# OSTC, Oligosaccharyltransferase complex subunit OSTC, Homo sapiens (entries 1 to 222 of 445)

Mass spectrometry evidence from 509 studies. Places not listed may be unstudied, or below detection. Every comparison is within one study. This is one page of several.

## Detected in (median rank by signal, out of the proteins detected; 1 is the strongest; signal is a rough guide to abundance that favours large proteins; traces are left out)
• articular chondrocytes; rank 330 of 7200 (1 study)
• HMy2.C1R cells; rank 380 of 7700 (1 study)
• iPSC-derived dopaminergic neurons; rank 450 of 8800 (1 study)
• IMR-90 cells; rank 430 of 7500 (1 study)
• PSN1 cells; rank 480 of 8900 (1 study)
• cholangiocytes; rank 460 of 7500 (1 study)
• KM12 cells; rank 480 of 6700 (1 study)
• CuFi-5 cells; rank 360 of 3700 (1 study)
• endothelial colony forming cells; rank 560 of 8300 (1 study)
• myotubes; rank 320 of 2500 (1 study)
• Flp-In T-REx 293 cells; rank 620 of 8300 (1 study)
• blood outgrowth endothelial cells; rank 650 of 8300 (1 study)
• H441 cells; rank 630 of 7700 (2 studies, 400 to 860)
• intracellular in epithelial cells (Pseudomonas aeruginosa with Homo sapiens); rank 490 of 4200 (1 study)
• patient-derived tumoroids; rank 610 of 6600 (1 study)
• cardiac endothelial cells; rank 690 of 8400 (1 study)
• hepatocyte spheroids; rank 420 of 3100 (1 study)
• HCC1937 cells; rank 500 of 4100 (1 study)
• exocrine pancreas; rank 600 of 5800 (2 studies, 170 to 1000)
• OVCAR-8 cells; rank 630 of 6000 (1 study)
• liver endothelial cells; rank 760 of 8400 (1 study)
• kidney endothelial cells; rank 780 of 8500 (1 study)
• intestinal organoid monolayers (Homo sapiens with microbial community); rank 710 of 6300 (1 study)
• CD4+ T cells; rank 790 of 7700 (2 studies, 450 to 1100)
• brain endothelial cells; rank 860 of 8500 (1 study)
• prostate cancer organoids; rank 800 of 7100 (1 study)
• aortic endothelial cells; rank 890 of 8600 (1 study)
• KGN cells; rank 630 of 4200 (2 studies, 520 to 730)
• CD8+ CAR-T cells; rank 770 of 6400 (1 study)
• colorectal tumor; rank 890 of 8000 (2 studies, 880 to 890)
• lung endothelial cells; rank 920 of 8500 (1 study)
• iPSC-derived midbrain progenitor cells; rank 820 of 6700 (1 study)
• jejunal mucosa; rank 820 of 6400 (1 study)
• lung tumor; rank 840 of 6600 (3 studies, 620 to 3800)
• microglia; rank 900 of 7200 (1 study)
• neural stem cells; rank 970 of 8400 (2 studies, 960 to 980)
• DLD-1 cells; rank 1000 of 8900 (3 studies, 670 to 2600)
• trophectoderm-like cells; rank 1000 of 8600 (1 study)
• iPSC-derived endothelial cells; rank 930 of 6700 (1 study)
• leukemic stem/progenitor cells; rank 1000 of 7800 (1 study)
• jejunal enterocytes; rank 940 of 6200 (1 study)
• LGG275 astrocytoma cells; rank 880 of 5300 (1 study)
• intestinal epithelial cell monolayers; rank 950 of 5500 (1 study)
• HepG2 cells; rank 1100 of 7000 (12 studies, middle half 830 to 1500)
• head and neck squamous cell carcinoma tumor; rank 1200 of 9200 (1 study)
• mobilized peripheral blood CD34+ cells; rank 1300 of 8300 (1 study)
• primary hepatocytes; rank 1000 of 5400 (2 studies, 870 to 1200)
• NCI-H292 cells; rank 1100 of 6000 (1 study)
• induced pluripotent stem cells; rank 1300 of 7800 (6 studies, 710 to 3600)
• fibroblasts; rank 1000 of 4700 (4 studies, 740 to 1100)
• NCI-H23 cells; rank 1100 of 5400 (2 studies)
• 3D bone model; rank 870 of 3300 (1 study)
• iPSC-derived neurons; rank 1400 of 8100 (3 studies, 590 to 1500)
• pancreas; rank 760 of 2600 (3 studies, 760 to 770)
• AML blasts; rank 1200 of 5800 (2 studies, 400 to 1900)
• K562 cells; rank 1300 of 7000 (10 studies, middle half 690 to 2200)
• MV4-11 cells; rank 1300 of 6700 (5 studies, 670 to 3700)
• jejunal enteroids; rank 1300 of 6700 (1 study)
• synovial fibroblasts; rank 1200 of 6000 (1 study)
• JHOC-5 cells; rank 1300 of 6900 (2 studies, 1100 to 1600)
• dermal fibroblasts; rank 1200 of 5700 (8 studies, middle half 800 to 1700)
• peripheral blood AML blasts; rank 1200 of 5500 (1 study)
• liver metastasis; rank 1400 of 7000 (1 study)
• HPAC cells; rank 1300 of 6100 (1 study)
• hepatic stellate cells; rank 1300 of 6400 (1 study)
• peripheral blood leukemia cells; rank 1300 of 5600 (3 studies, 1100 to 1300)
• semen; rank 730 of 1800 (1 study)
• MO3.13 cells; rank 820 of 2200 (2 studies, 570 to 1100)
• KURAMOCHI cells; rank 1200 of 5100 (1 study)
• decidua; rank 760 of 1900 (1 study)
• SK-HEP-1 cells; rank 1100 of 3600 (1 study)
• Merkel cell carcinoma xenograft tumor (Homo sapiens with Mus musculus); rank 1900 of 11000 (1 study)
• HUVEC; rank 1600 of 7500 (4 studies, 870 to 2200)
• IGROV1 cells; rank 1300 of 5200 (1 study)
• granulosa cells; rank 1200 of 4000 (2 studies, 860 to 1500)
• monocyte-derived macrophages; rank 1400 of 5800 (4 studies, 580 to 3800)
• AsPC-1 cells; rank 1500 of 6700 (1 study)
• A2780 cells; rank 1600 of 7300 (3 studies, 1200 to 3200)
• MCF-7 cells; rank 1500 of 6600 (13 studies, middle half 1300 to 2600)
• HEK293T cells; rank 1600 of 7100 (15 studies, middle half 620 to 2100)
• Huh7 cells; rank 1700 of 7900 (6 studies, 610 to 3400)
• HL-60 cells; rank 1400 of 5500 (2 studies, 1300 to 1500)
• HEL cells; rank 1500 of 5500 (1 study)
• organotypic epidermis; rank 1600 of 6700 (1 study)
• RD cells; rank 1700 of 7700 (2 studies, 1600 to 1900)
• chorionic villi; rank 770 of 1500 (1 study)
• liver sinusoidal endothelial cells; rank 1600 of 6800 (1 study)
• hepatocytes; rank 1200 of 3500 (5 studies, 420 to 2400)
• iPSC-derived cardiomyocytes; rank 1900 of 8600 (2 studies, 870 to 2900)
• HEK293 cells; rank 1700 of 7200 (21 studies, middle half 940 to 3100)
• RH36 cells; rank 1300 of 4300 (1 study)
• Calu-3 cells (Homo sapiens with Severe acute respiratory syndrome coronavirus 2); rank 1800 of 7400 (3 studies, 710 to 2900)
• Hep3B2.1-7 cells; rank 1700 of 6600 (1 study)
• NCH82 cells; rank 1100 of 2600 (1 study)
• thoracic aorta; rank 1800 of 6800 (1 study)
• HT-1080 cells; rank 2000 of 8200 (3 studies, 1300 to 4600)
• craniopharyngioma; rank 1600 of 5300 (1 study)
• RPE1 cells; rank 1600 of 5100 (2 studies, 1000 to 2100)
• AGS cells; rank 1600 of 5300 (3 studies, 960 to 2000)
• umbilical vein endothelial cells; rank 1700 of 5600 (4 studies, 1500 to 2000)
• HT-29 cells; rank 2000 of 8300 (4 studies, 290 to 4100)
• enteroids; rank 1800 of 6300 (1 study)
• intermediate monocytes; rank 1400 of 4100 (1 study)
• cultured breast cell line; rank 1900 of 6900 (1 study)
• SK-OV-3 cells; rank 1600 of 4900 (2 studies, 1300 to 1900)
• THP-1 macrophages; rank 1600 of 5200 (6 studies, 380 to 4000)
• HAP1 cells; rank 1900 of 7000 (6 studies, 390 to 2800)
• oral squamous cell carcinoma; rank 1500 of 4600 (1 study)
• N/TERT-1 keratinocytes; rank 1900 of 6900 (1 study)
• Huh7 cells (Homo sapiens with Severe acute respiratory syndrome coronavirus 2); rank 2000 of 7600 (1 study)
• ovarian tumor; rank 2100 of 8100 (2 studies, 1000 to 3100)
• HMC3 cells; rank 2100 of 8100 (2 studies, 700 to 3400)
• WM239A cells; rank 2000 of 7200 (1 study)
• iPSC-derived midbrain dopaminergic neurons; rank 1900 of 6800 (2 studies, 960 to 2900)
• breast; rank 2000 of 7300 (1 study)
• sperm; rank 1600 of 5000 (3 studies, 1100 to 3000)
• BE(2)-C cells; rank 2000 of 7400 (1 study)
• iPSC-derived astrocytes; rank 1900 of 6900 (3 studies, 360 to 2000)
• prostate cancer cells; rank 2200 of 8400 (2 studies, 1300 to 3000)
• SK-N-BE(2) cells; rank 1900 of 6600 (2 studies, 1500 to 2300)
• THP-1 cells; rank 1900 of 6100 (6 studies, 700 to 3600)
• liver; rank 1700 of 5000 (10 studies, middle half 1000 to 2000)
• iPSC-derived cardiac cells; rank 2000 of 6800 (1 study)
• bone marrow mesenchymal stromal cells; rank 1700 of 4800 (2 studies, 1000 to 2300)
• SNU-387 cells; rank 1900 of 6300 (2 studies, 1300 to 2500)
• SaOS-2 cells; rank 2000 of 7000 (1 study)
• MOLM-13 cells; rank 2100 of 7600 (2 studies, 1700 to 2600)
• CaOV3 cells; rank 1700 of 5000 (1 study)
• RCC4 cells; rank 2000 of 6300 (1 study)
• olfactory mucosa; rank 1400 of 3300 (1 study)
• NIH:OVCAR-3 cells; rank 1800 of 4900 (1 study)
• macrophages; rank 1500 of 3600 (2 studies, 1500 to 1600)
• EOL-1 cells; rank 1900 of 5900 (1 study)
• lymphoma cell lines; rank 2400 of 9100 (1 study)
• Kasumi-1 cells; rank 1800 of 5200 (2 studies, 1200 to 2500)
• ME-1 cells; rank 2000 of 5800 (1 study)
• A375 cells; rank 2000 of 6000 (9 studies, middle half 1800 to 2600)
• ES-2 cells; rank 1800 of 4800 (1 study)
• olfactory neuroepithelial cells; rank 1400 of 2900 (1 study)
• kidney; rank 2100 of 6400 (1 study)
• SUM159PT cells; rank 2000 of 5600 (3 studies, 660 to 2100)
• exocrine pancreas parenchyma; rank 2000 of 5900 (1 study)
• PLB-985 cells; rank 2100 of 5900 (1 study)
• colon mucosa; rank 1700 of 4200 (1 study)
• valve interstitial cells; rank 2400 of 7600 (1 study)
• podocytes; rank 1500 of 2900 (1 study)
• A673 cells; rank 2100 of 5900 (2 studies, 2100 to 2200)
• Panc-1 cells; rank 2200 of 6600 (5 studies, 700 to 2900)
• iPSC-derived microglia; rank 2000 of 5000 (2 studies, 1300 to 2700)
• monocytes (Homo sapiens with Zika virus); rank 1500 of 2800 (1 study)
• QBI-293 cells; rank 2400 of 7000 (1 study)
• Jurkat cells; rank 2400 of 7100 (8 studies, middle half 1800 to 3300)
• 22Rv1 cells; rank 2200 of 6000 (3 studies, 960 to 3200)
• rectal cancer; rank 1800 of 4000 (1 study)
• BJ-5ta cells; rank 2300 of 6400 (1 study)
• CD34+ bone marrow cells; rank 1900 of 4100 (1 study)
• LP-1 cells; rank 2600 of 8100 (1 study)
• MDA-MB-468 cells; rank 1900 of 4400 (2 studies, 1600 to 2300)
• HEK293 Flp-In cells; rank 2700 of 8400 (1 study)
• MCF10A cells; rank 2500 of 7200 (5 studies, 1300 to 4400)
• left ventricle; rank 2400 of 6700 (2 studies, 2400 to 2500)
• monocytes; rank 1600 of 2800 (1 study)
• OVSAHO cells; rank 2100 of 5000 (1 study)
• OCI-AML2 cells; rank 2200 of 5200 (2 studies, 1300 to 3000)
• U2OS cells; rank 2500 of 6700 (7 studies, 740 to 4700)
• H226 cells; rank 1700 of 3100 (1 study)
• blood neutrophils; rank 1900 of 3800 (5 studies, 830 to 2500)
• choroid plexus organoids; rank 2400 of 6300 (1 study)
• T47D cells; rank 2300 of 5600 (3 studies, 1900 to 2900)
• cultured cancer cells; rank 2800 of 8300 (1 study)
• SK-MEL-2 cells; rank 2500 of 6600 (1 study)
• Calu-3 cells; rank 2700 of 7400 (2 studies, 2500 to 2900)
• LS174T cells; rank 2400 of 6000 (1 study)
• dentate gyrus; rank 2200 of 4900 (1 study)
• colon; rank 2100 of 4400 (3 studies, 2100 to 3000)
• A549 cells; rank 2600 of 6500 (13 studies, middle half 1600 to 3600)
• LPS141 cells; rank 2600 of 6600 (1 study)
• AML cells; rank 2300 of 5200 (2 studies, 1200 to 3400)
• tumor-associated macrophages; rank 2200 of 4700 (2 studies, 1000 to 3300)
• SD-1 cells; rank 2400 of 5700 (1 study)
• SK-N-BE(2) cells (Homo sapiens with Human alphaherpesvirus 3); rank 2400 of 5600 (1 study)
• vertebra; rank 2500 of 5700 (1 study)
• MIA PaCa-2 cells; rank 2600 of 6500 (6 studies, 1100 to 4900)
• Mono-Mac-6 cells; rank 2500 of 6000 (1 study)
• tumor pericytes; rank 2500 of 5600 (1 study)
• platelets; rank 2000 of 3500 (3 studies, 660 to 2400)
• HCT116 cells; rank 2700 of 6700 (14 studies, middle half 1800 to 3700)
• gastric cancer cell lines; rank 2900 of 7500 (1 study)
• A549-ACE2 cells; rank 2500 of 5400 (2 studies, 2400 to 2600)
• LS180 cells; rank 3500 of 11000 (1 study)
• PL-21 cells; rank 2600 of 5700 (1 study)
• iPS cells; rank 2800 of 6700 (2 studies, 2300 to 3300)
• liver spheroids; rank 2600 of 5900 (1 study)
• MEG-01 cells; rank 2900 of 7300 (2 studies, 1100 to 4700)
• Caco-2 cells (Homo sapiens with Severe acute respiratory syndrome coronavirus 2); rank 2700 of 5900 (2 studies, 2400 to 3000)
• Ishikawa cells; rank 2900 of 6800 (1 study)
• MDA-MB-415 cells; rank 2200 of 4000 (1 study)
• 293T cells; rank 3000 of 7600 (1 study)
• neuroblastoma cells; rank 2200 of 3800 (1 study)
• A549-ACE2 cells (Homo sapiens with Severe acute respiratory syndrome-related coronavirus); rank 2700 of 5700 (1 study)
• 293T cells (Homo sapiens with Severe acute respiratory syndrome coronavirus 2); rank 3100 of 7600 (1 study)
• OCI-AML3 cells; rank 2500 of 5200 (2 studies, 1800 to 3300)
• NB4 cells; rank 2700 of 6000 (1 study)
• HUVEC-CS cells; rank 2700 of 5900 (1 study)
• MDA-MB-231 cells; rank 2700 of 5700 (13 studies, middle half 800 to 3100)
• cerebral organoids; rank 2900 of 6800 (3 studies, 2300 to 4600)
• pancreatic islets; rank 2700 of 5800 (2 studies, 2500 to 2900)
• SH-SY5Y cells; rank 3100 of 7500 (5 studies, 2200 to 5200)
• OPM-2 cells; rank 3200 of 8100 (1 study)
• SW480 cells; rank 2900 of 6500 (3 studies, 2700 to 3500)
• pelvis; rank 2600 of 5400 (1 study)
• skin fibroblasts; rank 2700 of 5700 (3 studies, 940 to 3800)
• SNU-423 cells; rank 2900 of 6600 (1 study)
• pancreatic tumor epithelium; rank 2000 of 3200 (1 study)
• A549 cells (Homo sapiens with Influenza A virus); rank 3100 of 7300 (2 studies, 2800 to 3400)
• ChiPS4 cells; rank 2200 of 3900 (1 study)
• glioma stem cells; rank 3300 of 8500 (2 studies, 370 to 6300)
• CD4+ CAR-T cells; rank 2600 of 5100 (1 study)
• BT-474 cells; rank 3200 of 7700 (2 studies, 3100 to 3400)
• NCI-H1568 cells; rank 3100 of 7200 (1 study)
• 92-1 cells; rank 2000 of 2900 (1 study)
• HFF-1 cells; rank 2700 of 5400 (3 studies, 600 to 3400)